## Bos taurus SMS – Spermine synthase

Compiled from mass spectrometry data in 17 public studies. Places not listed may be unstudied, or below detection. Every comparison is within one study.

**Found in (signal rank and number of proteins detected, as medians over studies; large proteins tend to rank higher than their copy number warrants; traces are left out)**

- submandibular gland; rank 120 of 3100 (1 study)
- kidney; rank 610 of 5200 (1 study)
- oocytes; rank 250 of 700 (2 studies, 180 to 320)
- 4-6 cell embryo; rank 430 of 1600 (1 study)
- 8-12 cell embryo; rank 530 of 1600 (1 study)
- liver; rank 370 of 720 (1 study)
- embryo; rank 590 of 1700 (1 study)
- endometrial epithelial cells; rank 710 of 1700 (1 study)
- skeletal muscle; rank 560 of 940 (1 study)
- vitreous humor; rank 660 of 1200 (1 study)
- MDBK cells (Bos taurus with Caprine alphaherpesvirus 1); rank 1200 of 3100 (1 study)
- MDBK cells; rank 1200 of 3100 (1 study)
- anterior pituitary; rank 1400 of 3800 (1 study)
- blastocyst; rank 1200 of 2300 (1 study)
- myoblasts; rank 2400 of 4800 (1 study)
- arcuate nucleus; rank 2400 of 4300 (1 study)
- granulosa cells; rank 2500 of 4100 (1 study)

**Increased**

- small extracellular vesicles isolated by ultracentrifugation from foetal bovine serum; heat inactivation after EV depletion vs no heat inactivation: 1.7x (n=3)